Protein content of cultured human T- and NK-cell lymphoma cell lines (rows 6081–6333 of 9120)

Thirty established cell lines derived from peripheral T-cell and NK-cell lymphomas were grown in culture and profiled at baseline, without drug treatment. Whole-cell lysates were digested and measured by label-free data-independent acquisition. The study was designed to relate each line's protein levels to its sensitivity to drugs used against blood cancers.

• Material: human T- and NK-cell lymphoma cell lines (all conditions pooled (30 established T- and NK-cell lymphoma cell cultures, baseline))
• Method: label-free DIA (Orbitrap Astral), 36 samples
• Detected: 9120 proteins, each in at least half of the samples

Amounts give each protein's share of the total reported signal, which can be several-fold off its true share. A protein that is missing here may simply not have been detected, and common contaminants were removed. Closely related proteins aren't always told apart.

CIITA (MHC class II transactivator) [P33076]: 8.2 ppm, detected in 31 of 36; TENT2 (Poly(A) RNA polymerase GLD2) [Q6PIY7]: 8.2 ppm; PBXIP1 (Pre-B-cell leukemia transcription factor-interacting protein 1) [Q96AQ6]: 8.2 ppm; RBM18 (Probable RNA-binding protein 18) [Q96H35]: 8.2 ppm; NDUFS4 (NADH dehydrogenase [ubiquinone] iron-sulfur protein 4, mitochondrial) [O43181]: 8.2 ppm; RB1CC1 (RB1-inducible coiled-coil protein 1) [Q8TDY2]: 8.2 ppm; KRIT1 (Krev interaction trapped protein 1) [O00522]: 8.2 ppm; CEP135 (Centrosomal protein of 135 kDa) [Q66GS9]: 8.2 ppm; BLTP2 (Bridge-like lipid transfer protein family member 2) [Q14667]: 8.2 ppm.
GLT8D1 (Glycosyltransferase 8 domain-containing protein 1) [Q68CQ7]: 8.2 ppm; IL2RB (Interleukin-2 receptor subunit beta) [P14784]: 8.2 ppm; AGAP1 (Arf-GAP with GTPase, ANK repeat and PH domain-containing protein 1) [Q9UPQ3]: 8.2 ppm; SNAPC4 (snRNA-activating protein complex subunit 4) [Q5SXM2]: 8.2 ppm; YOD1 (Ubiquitin thioesterase OTU1) [Q5VVQ6]: 8.2 ppm, detected in 35 of 36; MCL1 (Induced myeloid leukemia cell differentiation protein Mcl-1) [Q07820]: 8.2 ppm; STXBP4 (Syntaxin-binding protein 4) [Q6ZWJ1]: 8.2 ppm; NIN (Ninein) [Q8N4C6]: 8.1 ppm; DPY19L1 (Protein C-mannosyl-transferase DPY19L1) [Q2PZI1]: 8.1 ppm, detected in 33 of 36.
TRAF7 (E3 ubiquitin-protein ligase TRAF7) [Q6Q0C0]: 8.1 ppm; ZNF512 (Zinc finger protein 512) [Q96ME7]: 8.1 ppm; NCALD (Neurocalcin-delta) [P61601]: 8.1 ppm, detected in 32 of 36; PACS2 (Phosphofurin acidic cluster sorting protein 2) [Q86VP3]: 8.1 ppm; SMPD1 (Sphingomyelin phosphodiesterase) [P17405]: 8.1 ppm; SCAMP4 (Secretory carrier-associated membrane protein 4) [Q969E2]: 8.1 ppm; ITFG2 (KICSTOR complex protein ITFG2) [Q969R8]: 8.1 ppm; CMBL (Carboxymethylenebutenolidase homolog) [Q96DG6]: 8.1 ppm, detected in 26 of 36; STK17A (Serine/threonine-protein kinase 17A) [Q9UEE5]: 8.1 ppm.
BLOC1S6 (Biogenesis of lysosome-related organelles complex 1 subunit 6) [Q9UL45]: 8.1 ppm; C1orf198 (Uncharacterized protein C1orf198) [Q9H425]: 8.1 ppm; PPP2R2C (Serine/threonine-protein phosphatase 2A 55 kDa regulatory subunit B gamma isoform) [Q9Y2T4]: 8.1 ppm; ERF (ETS domain-containing transcription factor ERF) [P50548]: 8.1 ppm; RHBDD2 (Rhomboid domain-containing protein 2) [Q6NTF9]: 8.1 ppm; KAT6A (Histone acetyltransferase KAT6A) [Q92794]: 8.1 ppm; CDR2 (Cerebellar degeneration-related protein 2) [Q01850]: 8 ppm; SP1 (Transcription factor Sp1) [P08047]: 8 ppm; GPAT3 (Glycerol-3-phosphate acyltransferase 3) [Q53EU6]: 8 ppm.
STN1 (CST complex subunit STN1) [Q9H668]: 8 ppm; APLP2 (Amyloid beta precursor like protein 2) [Q06481]: 8 ppm; NAPRT (Nicotinate phosphoribosyltransferase) [Q6XQN6]: 8 ppm, detected in 22 of 36; CCSER2 (Serine-rich coiled-coil domain-containing protein 2) [Q9H7U1]: 8 ppm; SYNJ2 (Synaptojanin-2) [O15056]: 8 ppm, detected in 35 of 36; CD37 (Leukocyte antigen CD37) [P11049]: 8 ppm, detected in 25 of 36; REPIN1 (DNA-binding protein REPIN1) [Q9BWE0]: 8 ppm; UBE2J1 (Ubiquitin-conjugating enzyme E2 J1) [Q9Y385]: 8 ppm; LIN9 (Protein lin-9 homolog) [Q5TKA1]: 8 ppm.
TRAF3 (TNF receptor-associated factor 3) [Q13114]: 8 ppm; CLEC16A (Protein CLEC16A) [Q2KHT3]: 8 ppm; CD274 (Programmed cell death 1 ligand 1) [Q9NZQ7]: 8 ppm, detected in 26 of 36; ERCC8 (DNA excision repair protein ERCC-8) [Q13216]: 8 ppm; CDCA7 (Cell division cycle-associated protein 7) [Q9BWT1]: 8 ppm; ANKRD40 (Ankyrin repeat domain-containing protein 40) [Q6AI12]: 8 ppm; MSL1 (Male-specific lethal 1 homolog) [Q68DK7]: 8 ppm; TAF4 (Transcription initiation factor TFIID subunit 4) [O00268]: 8 ppm; FBXO46 (F-box only protein 46) [Q6PJ61]: 8 ppm.
LRRTM4 (Leucine-rich repeat transmembrane neuronal protein 4) [Q86VH4]: 7.9 ppm, detected in 33 of 36; SVIP (Small VCP/p97-interacting protein) [Q8NHG7]: 7.9 ppm, detected in 34 of 36; TAOK2 (Serine/threonine-protein kinase TAO2) [Q9UL54]: 7.9 ppm; FBXW9 (F-box/WD repeat-containing protein 9) [Q5XUX1]: 7.9 ppm, detected in 35 of 36; PRELID3B (PRELI domain containing protein 3B) [Q9Y3B1]: 7.9 ppm; RGP1 (RAB6A-GEF complex partner protein 2) [Q92546]: 7.9 ppm; GZF1 (GDNF-inducible zinc finger protein 1) [Q9H116]: 7.9 ppm; TEX2 (Testis-expressed protein 2) [Q8IWB9]: 7.9 ppm; RPF1 (Ribosome production factor 1) [Q9H9Y2]: 7.9 ppm.
LYSMD1 (LysM and putative peptidoglycan-binding domain-containing protein 1) [Q96S90]: 7.9 ppm; KCTD20 (BTB/POZ domain-containing protein KCTD20) [Q7Z5Y7]: 7.9 ppm; TMEM164 (Transmembrane protein 164) [Q5U3C3]: 7.9 ppm; POLR3K (DNA-directed RNA polymerase III subunit RPC10) [Q9Y2Y1]: 7.9 ppm; FUT11 (GDP-fucose protein O-fucosyltransferase 4) [Q495W5]: 7.9 ppm, detected in 35 of 36; REFSEQ: 7.9 ppm, detected in 34 of 36; HTD2 (Hydroxyacyl-thioester dehydratase type 2, mitochondrial) [P86397]: 7.9 ppm; MEAK7 (MTOR-associated protein MEAK7) [Q6P9B6]: 7.9 ppm; CIC (Protein capicua homolog) [Q96RK0]: 7.9 ppm.
RASAL1 (RasGAP-activating-like protein 1) [O95294]: 7.9 ppm, detected in 18 of 36; PEX11B (Peroxisomal membrane protein 11B) [O96011]: 7.9 ppm; CEPT1 (Choline/ethanolaminephosphotransferase 1) [Q9Y6K0]: 7.9 ppm; POLQ (DNA polymerase theta) [O75417]: 7.9 ppm; GPN2 (GPN-loop GTPase 2) [Q9H9Y4]: 7.8 ppm; CALCOCO1 (Calcium-binding and coiled-coil domain-containing protein 1) [Q9P1Z2]: 7.8 ppm; ITPRIP (Inositol 1,4,5-trisphosphate receptor-interacting protein) [Q8IWB1]: 7.8 ppm; ZFP36L1 (mRNA decay activator protein ZFP36L1) [Q07352]: 7.8 ppm; MCM10 (Protein MCM10 homolog) [Q7L590]: 7.8 ppm.
CDC42BPG (Serine/threonine-protein kinase MRCK gamma) [Q6DT37]: 7.8 ppm, detected in 33 of 36; CYP19A1 (Aromatase) [P11511]: 7.8 ppm, detected in 34 of 36; NME3 (Nucleoside diphosphate kinase 3) [Q13232]: 7.8 ppm, detected in 34 of 36; SHTN1 (Shootin-1) [A0MZ66]: 7.8 ppm, detected in 22 of 36; TSTD2 (Thiosulfate sulfurtransferase/rhodanese-like domain-containing protein 2) [Q5T7W7]: 7.8 ppm; SRBD1 (S1 RNA-binding domain-containing protein 1) [Q8N5C6]: 7.8 ppm; ANK3 (Ankyrin-3) [Q12955]: 7.8 ppm, detected in 35 of 36; TMEM128 (Transmembrane protein 128) [Q5BJH2]: 7.8 ppm; LCK (Tyrosine-protein kinase Lck) [P06239]: 7.8 ppm, detected in 25 of 36.
ZNF511 (Zinc finger protein 511) [Q8NB15]: 7.8 ppm; GALNT4 (Polypeptide N-acetylgalactosaminyltransferase 4) [Q8N4A0]: 7.8 ppm; ELAC1 (Zinc phosphodiesterase ELAC protein 1) [Q9H777]: 7.8 ppm; IFITM2 (Interferon-induced transmembrane protein 2) [Q01629]: 7.8 ppm, detected in 26 of 36; NSUN3 (tRNA (cytosine(34)-C(5))-methyltransferase, mitochondrial) [Q9H649]: 7.8 ppm; SREK1IP1 (Protein SREK1IP1) [Q8N9Q2]: 7.8 ppm; CHPF (Chondroitin sulfate synthase 2) [Q8IZ52]: 7.7 ppm, detected in 35 of 36; PGS1 (CDP-diacylglycerol--glycerol-3-phosphate 3-phosphatidyltransferase, mitochondrial) [Q32NB8]: 7.7 ppm; RCN3 (Reticulocalbin-3) [Q96D15]: 7.7 ppm, detected in 29 of 36.
ATAD1 (Outer mitochondrial transmembrane helix translocase) [Q8NBU5]: 7.7 ppm, detected in 35 of 36; DISP2 (Protein dispatched homolog 2) [A7MBM2]: 7.7 ppm, detected in 30 of 36; CDC7 (Cell division cycle 7-related protein kinase) [O00311]: 7.7 ppm; PNMA1 (Paraneoplastic antigen Ma1) [Q8ND90]: 7.7 ppm, detected in 34 of 36; VPS37B (Vacuolar protein sorting-associated protein 37B) [Q9H9H4]: 7.7 ppm, detected in 32 of 36; FADS1 (Acyl-CoA (8-3)-desaturase) [O60427]: 7.7 ppm, detected in 32 of 36; SLC35A1 (CMP-sialic acid transporter) [P78382]: 7.7 ppm; FAM53C (Protein FAM53C) [Q9NYF3]: 7.7 ppm; ING1 (Inhibitor of growth protein 1) [Q9UK53]: 7.7 ppm.
SDR39U1 (Epimerase family protein SDR39U1) [Q9NRG7]: 7.7 ppm; ZNF496 (Zinc finger protein 496) [Q96IT1]: 7.7 ppm; CADM1 (Cell adhesion molecule 1) [Q9BY67]: 7.7 ppm, detected in 19 of 36; PCGF5 (Polycomb group RING finger protein 5) [Q86SE9]: 7.7 ppm; BTN3A3 (Butyrophilin subfamily 3 member A3) [O00478]: 7.7 ppm; UBALD2 (UBA-like domain-containing protein 2) [Q8IYN6]: 7.7 ppm; AADAT (Kynurenine/alpha-aminoadipate aminotransferase, mitochondrial) [Q8N5Z0]: 7.7 ppm, detected in 23 of 36; C18orf32 (UPF0729 protein C18orf32) [Q8TCD1]: 7.7 ppm; SETD1B (Histone-lysine N-methyltransferase SETD1B) [Q9UPS6]: 7.7 ppm.
USP21 (Ubiquitin carboxyl-terminal hydrolase 21) [Q9UK80]: 7.7 ppm; TBC1D1 (TBC1 domain family member 1) [Q86TI0]: 7.7 ppm, detected in 33 of 36; ASB1 (Ankyrin repeat and SOCS box protein 1) [Q9Y576]: 7.7 ppm; PANK1 (Pantothenate kinase 1) [Q8TE04]: 7.7 ppm; DAPK1 (Death-associated protein kinase 1) [P53355]: 7.7 ppm, detected in 23 of 36; TCEANC2 (Transcription elongation factor A N-terminal and central domain-containing protein 2) [Q96MN5]: 7.6 ppm; KAT5 (Histone acetyltransferase KAT5) [Q92993]: 7.6 ppm; ICE2 (Little elongation complex subunit 2) [Q659A1]: 7.6 ppm; TLR9 (Toll-like receptor 9) [Q9NR96]: 7.6 ppm.
PIK3R2 (Phosphatidylinositol 3-kinase regulatory subunit beta) [O00459]: 7.6 ppm; NAAA (N-acylethanolamine-hydrolyzing acid amidase) [Q02083]: 7.6 ppm; TOR2A (Torsin-2A) [Q5JU69]: 7.6 ppm; IFFO1 (Non-homologous end joining factor IFFO1) [Q0D2I5]: 7.6 ppm; ADPRH (ADP-ribosylhydrolase ARH1) [P54922]: 7.6 ppm, detected in 26 of 36; UBE3D (E3 ubiquitin-protein ligase E3D) [Q7Z6J8]: 7.6 ppm; NEIL3 (Endonuclease 8-like 3) [Q8TAT5]: 7.6 ppm; ZNF451 (E3 SUMO-protein ligase ZNF451) [Q9Y4E5]: 7.6 ppm; ATL1 (Atlastin-1) [Q8WXF7]: 7.6 ppm, detected in 27 of 36.
WDR35 (WD repeat-containing protein 35) [Q9P2L0]: 7.6 ppm; TRPC4AP (Short transient receptor potential channel 4-associated protein) [Q8TEL6]: 7.6 ppm; FBXO42 (F-box only protein 42) [Q6P3S6]: 7.6 ppm; NCOA4 (Nuclear receptor coactivator 4) [Q13772]: 7.6 ppm; ZBTB32 (Zinc finger and BTB domain-containing protein 32) [Q9Y2Y4]: 7.5 ppm, detected in 35 of 36; VPS13D (Intermembrane lipid transfer protein VPS13D) [Q5THJ4]: 7.5 ppm; ATG4C (Cysteine protease ATG4C) [Q96DT6]: 7.5 ppm; ALG3 (Dol-P-Man:Man(5)GlcNAc(2)-PP-Dol alpha-1,3-mannosyltransferase) [Q92685]: 7.5 ppm; THUMPD2 (U6 snRNA (guanine-N(2))-methyltransferase THUMPD2) [Q9BTF0]: 7.5 ppm.
RNF115 (E3 ubiquitin-protein ligase RNF115) [Q9Y4L5]: 7.5 ppm; NDFIP1 (NEDD4 family-interacting protein 1) [Q9BT67]: 7.5 ppm, detected in 35 of 36; SDSL (Serine dehydratase-like) [Q96GA7]: 7.5 ppm, detected in 33 of 36; BAHCC1 (BAH and coiled-coil domain-containing protein 1) [Q9P281]: 7.5 ppm, detected in 29 of 36; AJUBA (LIM domain-containing protein ajuba) [Q96IF1]: 7.5 ppm; GPATCH2 (G patch domain-containing protein 2) [Q9NW75]: 7.5 ppm; GDAP1 (Ganglioside-induced differentiation-associated protein 1) [Q8TB36]: 7.5 ppm, detected in 35 of 36; RIN3 (Ras and Rab interactor 3) [Q8TB24]: 7.5 ppm, detected in 31 of 36; LMBRD1 (Lysosomal cobalamin transport escort protein LMBD1) [Q9NUN5]: 7.5 ppm.
RNF13 (E3 ubiquitin-protein ligase RNF13) [O43567]: 7.5 ppm; ALKBH6 (Probable RNA/DNA demethylase ALKBH6) [Q3KRA9]: 7.5 ppm; RAP2B (Ras-related protein Rap-2b) [P61225]: 7.5 ppm; HGF (Hepatocyte growth factor) [P14210]: 7.5 ppm, detected in 27 of 36; PTPRJ (Receptor-type tyrosine-protein phosphatase eta) [Q12913]: 7.5 ppm, detected in 35 of 36; CFAP418 (Cilia- and flagella-associated protein 418) [Q96NL8]: 7.5 ppm; MBP (Myelin basic protein) [P02686]: 7.5 ppm; ACBD7 (Acyl-CoA-binding domain-containing protein 7) [Q8N6N7]: 7.5 ppm, detected in 28 of 36; FAM219A (Protein FAM219A) [Q8IW50]: 7.5 ppm.
CA9 (Carbonic anhydrase 9) [Q16790]: 7.5 ppm, detected in 33 of 36; FBXL8 (F-box/LRR-repeat protein 8) [Q96CD0]: 7.5 ppm; CDK16 (Cyclin-dependent kinase 16) [Q00536]: 7.5 ppm; NR4A3 (Nuclear receptor subfamily 4 group A member 3) [Q92570]: 7.4 ppm; DDAH2 (Putative hydrolase DDAH2) [O95865]: 7.4 ppm, detected in 29 of 36; KMT2C (Histone-lysine N-methyltransferase 2C) [Q8NEZ4]: 7.4 ppm; WEE1 (Wee1-like protein kinase) [P30291]: 7.4 ppm; TMLHE (Trimethyllysine dioxygenase, mitochondrial) [Q9NVH6]: 7.4 ppm, detected in 35 of 36; CRELD1 (Protein disulfide isomerase CRELD1) [Q96HD1]: 7.4 ppm, detected in 35 of 36.
PRR14 (Proline-rich protein 14) [Q9BWN1]: 7.4 ppm; IL32 (Interleukin-32) [P24001]: 7.4 ppm, detected in 31 of 36; B4GAT1 (Beta-1,4-glucuronyltransferase 1) [O43505]: 7.4 ppm; JMJD4 (2-oxoglutarate and iron-dependent oxygenase JMJD4) [Q9H9V9]: 7.4 ppm; APH1A (Gamma-secretase subunit APH-1A) [Q96BI3]: 7.4 ppm; ABITRAM (Protein Abitram) [Q9NX38]: 7.4 ppm; KANSL2 (KAT8 regulatory NSL complex subunit 2) [Q9H9L4]: 7.4 ppm; ULK4 (Serine/threonine-protein kinase ULK4) [Q96C45]: 7.4 ppm, detected in 34 of 36; RAB19 (Ras-related protein Rab-19) [A4D1S5]: 7.4 ppm, detected in 32 of 36.
RBBP8 (DNA endonuclease RBBP8) [Q99708]: 7.3 ppm; RAD51AP1 (RAD51-associated protein 1) [Q96B01]: 7.3 ppm; SNRNP48 (U11/U12 small nuclear ribonucleoprotein 48 kDa protein) [Q6IEG0]: 7.3 ppm; CNOT6L (CCR4-NOT transcription complex subunit 6-like) [Q96LI5]: 7.3 ppm; CST3 (Cystatin-C) [P01034]: 7.3 ppm, detected in 25 of 36; AP5S1 (AP-5 complex subunit sigma-1) [Q9NUS5]: 7.3 ppm; FNDC3A (Fibronectin type-III domain-containing protein 3A) [Q9Y2H6]: 7.3 ppm; KPTN (KICSTOR complex protein kaptin) [Q9Y664]: 7.3 ppm; FBXL17 (F-box/LRR-repeat protein 17) [Q9UF56]: 7.3 ppm.
SLCO4A1 (Solute carrier organic anion transporter family member 4A1) [Q96BD0]: 7.3 ppm, detected in 32 of 36; NAB2 (NGFI-A-binding protein 2) [Q15742]: 7.3 ppm; WWP2 (NEDD4-like E3 ubiquitin-protein ligase WWP2) [O00308]: 7.3 ppm; MACIR (Macrophage immunometabolism regulator) [Q96GV9]: 7.3 ppm; RBM23 (Probable RNA-binding protein 23) [Q86U06]: 7.3 ppm; CACTIN (Splicing factor Cactin) [Q8WUQ7]: 7.3 ppm; NEURL4 (Neuralized-like protein 4) [Q96JN8]: 7.3 ppm; SSH2 (Protein phosphatase Slingshot homolog 2) [Q76I76]: 7.3 ppm; TTF1 (Transcription termination factor 1) [Q15361]: 7.2 ppm.
IFT74 (Intraflagellar transport protein 74 homolog) [Q96LB3]: 7.2 ppm; DGKH (Diacylglycerol kinase eta) [Q86XP1]: 7.2 ppm; MYH11 (Myosin-11) [P35749]: 7.2 ppm, detected in 34 of 36; AGPAT4 (1-acyl-sn-glycerol-3-phosphate acyltransferase delta) [Q9NRZ5]: 7.2 ppm, detected in 29 of 36; GORASP1 (Golgi reassembly-stacking protein 1) [Q9BQQ3]: 7.2 ppm; CEP170B (Centrosomal protein of 170 kDa protein B) [Q9Y4F5]: 7.2 ppm, detected in 35 of 36; SATB1 (DNA-binding protein SATB1) [Q01826]: 7.2 ppm, detected in 25 of 36; SLAIN1 (SLAIN motif-containing protein 1) [Q8ND83]: 7.2 ppm, detected in 35 of 36; SMYD4 (Protein-lysine N-methyltransferase SMYD4) [Q8IYR2]: 7.2 ppm.
ALG6 (Dolichyl pyrophosphate Man9GlcNAc2 alpha-1,3-glucosyltransferase) [Q9Y672]: 7.2 ppm; AIM2 (Interferon-inducible protein AIM2) [O14862]: 7.2 ppm, detected in 34 of 36; POMK (Protein O-mannose kinase) [Q9H5K3]: 7.2 ppm; NKAPD1 (Uncharacterized protein NKAPD1) [Q6ZUT1]: 7.2 ppm; KLHDC3 (Kelch domain-containing protein 3) [Q9BQ90]: 7.2 ppm; RPP25 (Ribonuclease P protein subunit p25) [Q9BUL9]: 7.2 ppm, detected in 23 of 36; DAG1 (Dystroglycan 1) [Q14118]: 7.2 ppm; ZNF174 (Zinc finger protein 174) [Q15697]: 7.2 ppm, detected in 32 of 36; DAAM1 (Disheveled-associated activator of morphogenesis 1) [Q9Y4D1]: 7.2 ppm, detected in 35 of 36.
PKN2 (Serine/threonine-protein kinase N2) [Q16513]: 7.2 ppm; RAPH1 (Ras-associated and pleckstrin homology domains-containing protein 1) [Q70E73]: 7.1 ppm, detected in 32 of 36; TRAPPC2/TRAPPC2B (Trafficking protein particle complex subunit 2) [P0DI81]: 7.1 ppm; XXYLT1 (Xyloside xylosyltransferase 1) [Q8NBI6]: 7.1 ppm; DAB1 (Disabled homolog 1) [O75553]: 7.1 ppm, detected in 24 of 36; IL31RA (Interleukin-31 receptor subunit alpha) [Q8NI17]: 7.1 ppm, detected in 35 of 36; LMCD1 (LIM and cysteine-rich domains protein 1) [Q9NZU5]: 7.1 ppm, detected in 31 of 36; SOD2 (Superoxide dismutase [Mn], mitochondrial) [P04179]: 7.1 ppm; DNAJC6 (Auxilin) [O75061]: 7.1 ppm.
TMEM185A (Transmembrane protein 185A) [Q8NFB2]: 7.1 ppm, detected in 35 of 36; ZNF813 (Zinc finger protein 813) [Q6ZN06]: 7.1 ppm; GET1 (Guided entry of tail-anchored proteins factor 1) [O00258]: 7.1 ppm; TMEM192 (Transmembrane protein 192) [Q8IY95]: 7.1 ppm; BCL2L12 (Bcl-2-like protein 12) [Q9HB09]: 7.1 ppm; SASH1 (SAM and SH3 domain-containing protein 1) [O94885]: 7.1 ppm, detected in 29 of 36; NTAQ1 (Protein N-terminal glutamine amidohydrolase) [Q96HA8]: 7.1 ppm; TAF6L (TAF6-like RNA polymerase II p300/CBP-associated factor-associated factor 65 kDa subunit 6L) [Q9Y6J9]: 7.1 ppm; EPG5 (Ectopic P granules protein 5 homolog) [Q9HCE0]: 7.1 ppm, detected in 34 of 36.
RUNDC1 (RUN domain-containing protein 1) [Q96C34]: 7.1 ppm; ZNF670 (Zinc finger protein 670) [Q9BS34]: 7.1 ppm, detected in 35 of 36; SDC4 (Syndecan-4) [P31431]: 7.1 ppm, detected in 31 of 36; CD93 (Complement component C1q receptor) [Q9NPY3]: 7.1 ppm, detected in 26 of 36; PDP2 ([Pyruvate dehydrogenase [acetyl-transferring]]-phosphatase 2, mitochondrial) [Q9P2J9]: 7.1 ppm; CCDC102A (Coiled-coil domain-containing protein 102A) [Q96A19]: 7.1 ppm, detected in 35 of 36; ENTPD1 (Ectonucleoside triphosphate diphosphohydrolase 1) [P49961]: 7 ppm, detected in 20 of 36; NAB1 (NGFI-A-binding protein 1) [Q13506]: 7 ppm; PKIA (cAMP-dependent protein kinase inhibitor alpha) [P61925]: 7 ppm, detected in 31 of 36.
DEPDC5 (GATOR1 complex protein DEPDC5) [O75140]: 7 ppm; LRRC8C (Volume-regulated anion channel subunit LRRC8C) [Q8TDW0]: 7 ppm; NCBP2AS2 (Protein NCBP2AS2) [Q69YL0]: 7 ppm; PTBP2 (Polypyrimidine tract-binding protein 2) [Q9UKA9]: 7 ppm; GEN1 (Flap endonuclease GEN homolog 1) [Q17RS7]: 7 ppm; TRAF6 (TNF receptor-associated factor 6) [Q9Y4K3]: 7 ppm; CYREN (Cell cycle regulator of non-homologous end joining) [Q9BWK5]: 7 ppm; ANKRD16 (Ankyrin repeat domain-containing protein 16) [Q6P6B7]: 7 ppm; ZNF217 (Zinc finger protein 217) [O75362]: 7 ppm.
OAS3 (2'-5'-oligoadenylate synthase 3) [Q9Y6K5]: 7 ppm, detected in 29 of 36.